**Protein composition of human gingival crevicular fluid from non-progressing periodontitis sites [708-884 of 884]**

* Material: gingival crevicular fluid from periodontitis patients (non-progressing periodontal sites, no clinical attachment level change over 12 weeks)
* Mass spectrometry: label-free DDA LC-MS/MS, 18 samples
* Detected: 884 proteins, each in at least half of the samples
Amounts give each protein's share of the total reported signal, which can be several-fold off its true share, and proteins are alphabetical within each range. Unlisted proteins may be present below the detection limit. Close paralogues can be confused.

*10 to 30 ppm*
* ALOX15
* BTD
* C11orf54
* CORO1C
* DCTN1
* EIF3I
* EIF4A1
* ENOPH1
* FGR
* FOLR3
* GFUS
* GGCT
* GMFB
* GPLD1
* HEXA
* HNRNPUL2
* ICAM3
* IGHV4-28
* ILF3
* KIF5B
* KYNU
* PAICS
* PAK2
* PLPBP
* PTBP1
* RHOG
* RP2
* SRP14
* TUBB4B

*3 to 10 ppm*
* ACLY
* ACO1
* ACP1
* ADA2
* ADH5
* AIF1
* AKR7A2
* ANXA8L1
* APOC3
* APOL1
* ARHGEF1
* ARSA
* ARSB
* ATP6V1E1
* BCHE
* BCL2L15
* BPNT1
* CAPZA2
* CCS
* CCT6A
* CD59
* CDC37
* CLC
* CLTB
* CLTC
* CNDP1
* COMP
* CRTAC1
* CRYZ
* DCD
* DEK
* DHX9
* DLD
* DOCK2
* DYSF
* EFEMP1
* ELOC
* EPRS1
* FCGBP
* FCN2
* FERMT3
* FETUB
* FTH1
* GALNS
* GBE1
* GLIPR2
* GMPR2
* GPX4
* H1-2
* HAGH
* HGFAC
* HNRNPM
* HSPA9
* IGFALS
* IGFBP3
* IGHV1-46
* IGHV3-13
* IGHV3-30-3
* IGHV5-51
* IGLL1
* IGLV1-44
* IGLV2-11
* IGLV3-9
* IVL
* JUP
* KPRP
* LAMTOR2
* LGALSL
* LPO
* LRRFIP1
* LYPLA1
* MAP4
* MASP1
* MAT2A
* MST1
* MVP
* MYH1
* NANS
* NARS1
* NCCRP1
* NECTIN4
* NT5C2
* PDCD10
* PDLIM5
* PEPD
* PGAM2
* PI3
* PITHD1
* PLEC
* PPL
* PPP1R12A
* PREP
* PSMB5
* PSMB8
* PSMD9
* PZP
* RAB5B
* RBMX
* ROCK1
* RPIA
* RPL5
* RPS18
* RPS19
* RPS27A
* RPS8
* RSU1
* SERPINA4
* SHBG
* STK4
* TBCB
* TMPRSS11D
* TMSB10
* TPSB2
* USO1
* USP14
* VASN
* XPNPEP1
* ZNF185
* ZYX

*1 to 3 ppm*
* ACAP1
* ACAT2
* APOC2
* ARHGAP1
* CASP1
* CD14
* CYCS
* DCPS
* DSC1
* FBXO7
* H6PD
* HCK
* HSP90AA1
* IAH1
* IDH2
* IGLC6
* IGLV1-36
* KRT6B
* MYG1
* NADSYN1
* NAXE
* NME1
* OTUB1
* PTPN6
* RPS3A
* SYNCRIP
* TUBB4A
* UBE2L3

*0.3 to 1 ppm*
* DPP7